== tig – Trigger factor in Campylobacter jejuni ==

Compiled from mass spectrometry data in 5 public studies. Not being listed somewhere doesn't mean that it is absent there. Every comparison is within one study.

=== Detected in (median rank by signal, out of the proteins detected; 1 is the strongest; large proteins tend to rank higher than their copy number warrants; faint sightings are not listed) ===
* cultured cells — rank 16 of 1100 (3 studies, 15 to 25)
* cultured cells (Campylobacter jejuni with Lactococcus lactis) — rank 51 of 170 (1 study)

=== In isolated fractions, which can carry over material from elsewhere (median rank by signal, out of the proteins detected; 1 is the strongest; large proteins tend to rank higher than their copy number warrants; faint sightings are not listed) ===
* cultured cells, periplasm — rank 55 of 330 (1 study)